# Urinary proteins in human pulmonary tuberculosis compared with lung cancer

Urine was collected from adults with pulmonary tuberculosis and from patients with lung cancer as part of a search for urinary markers that tell tuberculosis apart from other lung diseases. Proteins were measured by label-free data-independent mass spectrometry. Urinary proteins come from plasma that passes the kidney filter and from the kidney and urinary tract themselves.

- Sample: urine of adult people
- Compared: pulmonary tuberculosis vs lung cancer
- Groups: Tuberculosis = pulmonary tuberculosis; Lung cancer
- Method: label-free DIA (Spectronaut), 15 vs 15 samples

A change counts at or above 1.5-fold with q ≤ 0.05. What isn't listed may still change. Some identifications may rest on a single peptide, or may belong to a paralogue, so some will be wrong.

Of 3740 proteins tested, 9 were higher and 7 lower in “Tuberculosis” than in “Lung cancer”.

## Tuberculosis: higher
FGF9 (Fibroblast growth factor 9) [P31371]: 4-fold; APOA4 (Apolipoprotein A-IV) [P06727]: 3.1-fold; ATP6V0C (V-type proton ATPase proteolipid subunit) [H3BNI4]: 3-fold; C9 (Complement component C9) [P02748]: 2.7-fold; APOC3 (Apolipoprotein C-III) [P02656]: 2.6-fold; APOE (Apolipoprotein E) [P02649]: 2.3-fold; SELENOP (Selenoprotein P) [P49908]: 2.2-fold; APCS (Serum amyloid P-component) [P02743]: 2-fold; VTN (Vitronectin) [P04004]: 1.9-fold.

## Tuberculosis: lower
COL5A3 (Collagen alpha-3(V) chain) [P25940]: 3.3-fold; MAN2B2 (Epididymis-specific alpha-mannosidase) [Q9Y2E5]: 3-fold; COL5A1 (Collagen alpha-1(V) chain) [P20908]: 2.6-fold; NHLRC3 (NHL repeat-containing protein 3) [Q5JS37]: 2.5-fold; C8B (Complement component C8 beta chain) [P07358]: 2.3-fold; GLA (Alpha-galactosidase A) [P06280]: 2.1-fold; RNF13 (E3 ubiquitin-protein ligase RNF13) [O43567]: 2-fold.

Several plasma proteins, including apolipoproteins A-IV, C-III and E, complement C9, selenoprotein P, serum amyloid P and vitronectin, are higher in the tuberculosis group. This pattern points to more plasma protein passing into the urine, which can differ a great deal between individual patients. The lung cancer patients, in turn, show more type V collagen chains and some lysosomal enzymes such as alpha-galactosidase A.